Title: Proteus mirabilis Chaperone protein DnaK (dnaK)

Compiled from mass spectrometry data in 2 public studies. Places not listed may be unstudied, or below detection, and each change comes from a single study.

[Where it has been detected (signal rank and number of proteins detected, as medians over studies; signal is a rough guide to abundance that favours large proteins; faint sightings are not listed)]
biofilm (Proteus mirabilis with Escherichia coli): no. 14 of 5300 (1 study)
biofilm (Proteus mirabilis with Escherichia coli with Enterococcus faecalis): no. 17 of 5700 (1 study)
biofilm (Proteus mirabilis with Enterococcus faecalis): no. 18 of 5000 (1 study)
cultured cells: no. 11 of 1700 (1 study)